Whole-larva proteome of Drosophila melanogaster mtDNA mutators rescued by heterozygous tim14 loss versus mutators alone

Larvae homozygous for the proofreading-deficient mtDNA polymerase allele (POLγ D263A) normally die at the third instar. Removing one copy of tim14 lets them survive. Tim14 is a J-domain co-chaperone that drives the import motor of the inner mitochondrial membrane translocase (PAM18/DNAJC19 in mammals). Whole third-instar larvae of these rescued mutators were compared with unrescued mutator larvae.

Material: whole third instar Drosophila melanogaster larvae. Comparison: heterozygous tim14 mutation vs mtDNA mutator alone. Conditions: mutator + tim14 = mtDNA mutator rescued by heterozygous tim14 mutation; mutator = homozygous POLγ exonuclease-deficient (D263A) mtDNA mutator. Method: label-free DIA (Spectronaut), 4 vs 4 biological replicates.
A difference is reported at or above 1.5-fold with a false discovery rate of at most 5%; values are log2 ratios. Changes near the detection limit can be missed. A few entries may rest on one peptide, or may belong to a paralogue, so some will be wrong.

Of 5149 proteins tested, 113 were higher and 56 lower in “mutator + tim14” than in “mutator”.

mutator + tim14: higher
Gene	Protein name	Log2 fold change
GCR11	RE15531p	+3.0
Cht4	chitinase	+2.9
Dmel\CG15533	Sphingomyelin phosphodiesterase	+2.8
Mal-A4	alpha-glucosidase	+2.7
Dmel\CG6283	RE56633p	+2.5
Dmel\CG2772	Lipase	+2.4
Dmel\CG32248	Uncharacterized protein	+2.3
CG32669	Putative sodium-dependent multivitamin transporter	+2.3
Mal-A3	Maltase A3	+2.3
Dmel\CG13040	MIP30038p	+2.3
Gba1a	Glucosylceramidase	+2.2
Mal-A2	Maltase A2	+2.2
Amy-p	Alpha-amylase A	+2.1
Cyp6d5	Probable cytochrome P450 6d5	+1.9
anon-WO0140519.73	CG7953 protein	+1.9
LP05416	CG7916 protein	+1.9
Npc1b	NPC intracellular cholesterol transporter 1 homolog 1b	+1.9
Cht9	Chitinase 9	+1.9
CtsL2	LD36817p	+1.8
DS00941.11	CG33306 protein	+1.8
CT25774	CG8997 protein	+1.8
Dmel\CG7080	LD18835p	+1.7
mRpL36	Ribosomal protein	+1.7
tobi	RE74917p	+1.7
Cpr23B	Cuticular protein 23B	+1.7
Dmel\CG15534	Sphingomyelin phosphodiesterase	+1.6
BcDNA:RE63063	GEO12576p1	+1.6
Dmel\CG10560	GH11066p	+1.6
mRpS25	Small ribosomal subunit protein mS25	+1.6
Dmel\CG34176	Uncharacterized protein	+1.5
Dmel\CG4734	CUB domain-containing protein	+1.5
Jon44E	Jonah 44E, isoform A	+1.5
Dmel\CG1941	Acyltransferase	+1.5
ninaD	FI02050p	+1.5
TwdlQ	RT03535p	+1.5
LManIV	Alpha-mannosidase	+1.4
Dmel\CG10597	Uncharacterized protein	+1.3
Cyp309a1	Probable cytochrome P450 309a1	+1.3
Cyp6a2	Cytochrome P450 6a2	+1.3
Dmel\CG2065	NADP-retinol dehydrogenase	+1.3
Vha100-4	V-type proton ATPase subunit a	+1.3
Mpc2b	Mitochondrial pyruvate carrier	+1.3
mRpL34	Large ribosomal subunit protein bL34m	+1.3
GstD10	Glutathione S transferase D10, isoform A	+1.2
Dmel\CG6830	RE03989p	+1.2
Dmel\CG5084	Uncharacterized protein, isoform A	+1.2
Cyp6a18	Probable cytochrome P450 6a18	+1.2
Cyt-b5-r	Cytochrome b5-related protein	+1.2
Dmel\CG10184	LD34157p	+1.2
Cyp9b2	Cytochrome P450 9b2	+1.2
PGRP-SC2	Peptidoglycan-recognition protein SC2	+1.1
CG13665	CHK kinase-like domain-containing protein	+1.1
Dmel\CG4563	RE01528p	+1.1
Cpr11A	Cuticular protein 11A	+1.1
Vha100-5	V-type proton ATPase subunit a	+1.1
Dmel\CG14120	DNA/RNA non-specific endonuclease domain-containing protein	+1.1
Dmel\CG5376	Uncharacterized protein	+1.0
ND-13B	NADH dehydrogenase (Ubiquinone) 13 kDa B subunit	+1.0
ND-B18	NADH dehydrogenase [ubiquinone] 1 beta subcomplex subunit 7	+1.0
Dmel\CG10562	GH10454p	+1.0
CG8907-RB	FI19927p1	+1.0
serp	FI03450p	+1.0
GstD2	Glutathione S-transferase D2	+0.9
Acbp3	Acyl-CoA binding protein 3, isoform A	+0.9
Dmel\CG10550	Uncharacterized protein, isoform B	+0.9
Cda4	Chitin deacetylase-like 4	+0.9
Cyp6w1	Probable cytochrome P450 6w1	+0.9
ND-B15	NADH dehydrogenase [ubiquinone] 1 beta subcomplex subunit 4	+0.9
Cyp6a21	Probable cytochrome P450 6a21	+0.9
Acox57D-p	Acyl-coenzyme A oxidase	+0.9
slf	HL04814p	+0.9
Cyp6a8	Cytochrome P450 6a8	+0.9
Cyp9f3	Cytochrome P450 9f3	+0.9
Dmel\CG11158	RH22417p	+0.8
CG15051	RE70879p	+0.8
Dmel\CG9993	Uncharacterized protein	+0.8
Neb-cGP	Neb-cGP, isoform A	+0.8
Cchl	Holocytochrome c-type synthase	+0.8
SmydA-8	SET domain-containing protein SmydA-8, isoform B	+0.8
verm	Vermiform, isoform I	+0.8
Dmel\CG6733	N-acyl-aliphatic-L-amino acid amidohydrolase	+0.8
ND-15	GH23780p	+0.8
Gabat	(S)-3-amino-2-methylpropionate transaminase	+0.8
Dmel\CG34301	GEO11065p1	+0.8
Ugt49B1	UDP-glucuronosyltransferase	+0.8
Dmel\CG14300	GEO11304p1	+0.8
CG3884	RE21371p	+0.8
CG13657	IP12282p	+0.8
GH07925p	Short/branched chain specific acyl-CoA dehydrogenase, mitochondrial	+0.8
Ugt37C2	UDP-glycosyltransferase family 37 member C2, isoform A	+0.8
Gclc	Glutamate--cysteine ligase	+0.7
Dmel\CG9498	FI04444p	+0.7
Hacl	2-hydroxyacyl-CoA lyase	+0.7
Cpr66D	Cuticular protein 66D	+0.7
CAH1	Carbonic anhydrase	+0.7
Cyp6a23	Probable cytochrome P450 6a23	+0.7
mt:ND5	NADH-ubiquinone oxidoreductase chain 5	+0.7
Dmel\CG5946	NADH-cytochrome b5 reductase	+0.7
mRpL14	Large ribosomal subunit protein uL14m	+0.7
Mpc2a	Mitochondrial pyruvate carrier	+0.7
ND-49	Complex I-49kD	+0.7
Daao1	RE49860p	+0.7
bbc	diacylglycerol cholinephosphotransferase	+0.7
veil	5'-nucleotidase	+0.6
ND-30	NADH dehydrogenase [ubiquinone] iron-sulfur protein 3, mitochondrial	+0.6
Sod2	Superoxide dismutase [Mn], mitochondrial	+0.6
BcDNA:RE20991	Galectin	+0.6
ND-42	NADH dehydrogenase [ubiquinone] 1 alpha subcomplex subunit 10, mitochondrial	+0.6
l(3)87Df	Cytochrome c oxidase assembly protein COX20, mitochondrial	+0.6
Indy	Protein I'm not dead yet	+0.6
Dmel\CG31098	CHK kinase-like domain-containing protein	+0.6
anne	Cation-transporting ATPase	+0.6

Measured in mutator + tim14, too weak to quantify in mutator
Symbol	Protein name	Replicates detected
Dmel\CG6295	RE23868p	4/4

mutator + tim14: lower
Gene	Protein name	Log2 fold change
Gbp1	GEO12066p1	-2.3
CG15250	RE65233p	-2.1
CG7194	Cyclic GMP-AMP synthase-like protein	-2.0
Map205	205 kDa microtubule-associated protein	-1.7
yellow-f	L-dopachrome tautomerase yellow-f	-1.7
Irbp	ATP-dependent DNA helicase 2 subunit 1	-1.6
Dmel\CG9917	FI17510p1	-1.4
cer	Crammer	-1.4
Dmel\CG2931	RNA-binding protein 42	-1.3
miple2	Midkine and pleiotrophin 2, isoform D	-1.2
Targ2	Terminal ADP-ribose protein glycohydrolase 2, isoform C	-1.2
nw	Narrow, isoform E	-1.2
Dmel\CG6310	AT03632p	-1.2
NimC1	Nimrod C1, isoform A	-1.2
TotC	Protein Turandot C	-1.2
CT28495	GH22994p	-1.1
Spn42Dd	Serine protease inhibitor 42Dd	-1.1
BEST:GH11240	Bifunctional purine biosynthesis protein ATIC	-1.1
Dmel\CG5773	CG5773 protein	-1.1
Jupiter	Microtubule-associated protein Jupiter	-1.1
betaTub60D	Tubulin beta chain	-1.0
fax	Failed axon connections	-1.0
Dscam1	Down syndrome cell adhesion molecule 1, isoform AR	-1.0
Dmel\CG11951	Aminopeptidase	-1.0
Akap200	A-kinase anchor protein 200	-1.0
Pen	Importin subunit alpha	-0.9
qkr58E-3	QKR58E-3	-0.9
Ctl1	Choline transporter-like 1	-0.9
Ppt1	Palmitoyl-protein thioesterase 1	-0.9
Lcp65Af	Cuticle protein DCP7	-0.9
Ote	Otefin	-0.9
Dmel\CG13117	GEO07195p1	-0.9
AnxB11	Annexin B11	-0.8
Spn88Eb	CG6687 protein	-0.8
Npc2a	NPC intracellular cholesterol transporter 2 homolog a	-0.8
Tsf1	Transferrin	-0.8
Arf6	ADP-ribosylation factor 6	-0.8
CHKov2	CHK domain ov2	-0.8
janA	Sex-regulated protein janus-A	-0.8
Usp39	Ubiquitin carboxyl-terminal hydrolase 39	-0.8
Tsp42Ee	Tetraspanin	-0.8
38C.55	Lysosomal Pro-X carboxypeptidase	-0.8
Dmel\CG1136	GH27759p	-0.7
Sgsh	N-sulfoglucosamine sulfohydrolase	-0.7
Patr-1	Protein associated with topo II related - 1, isoform A	-0.7
RPA2	CG9273 protein	-0.7
Arl8	ADP-ribosylation factor-like protein 8	-0.7
Rap1	Ras-related protein Rap1	-0.7
P5CS	Delta-1-pyrroline-5-carboxylate synthase	-0.7
Hn	Protein henna	-0.6
Dmel\CG15445	LD38858p	-0.6
AnxB10	Annexin B10	-0.6
Dbp80	DEAD-box helicase Dbp80	-0.6
cib	Ciboulot, isoform A	-0.6
Dmel\CG11655	RH04535p	-0.6
Dmel\CG17110	N-acyl-aliphatic-L-amino acid amidohydrolase	-0.6

Higher in the rescued larvae are digestive and lysosomal-lipid enzymes: maltases, alpha-amylase, glucosylceramidase, two sphingomyelin phosphodiesterases and the cholesterol transporter Npc1b. Mitochondrial ribosomal proteins mRpL36 and mRpS25 also rise. The hemocyte receptor NimC1 and the stress peptide Turandot C are lower. Much of the shift is shared by mutators rescued through other genes.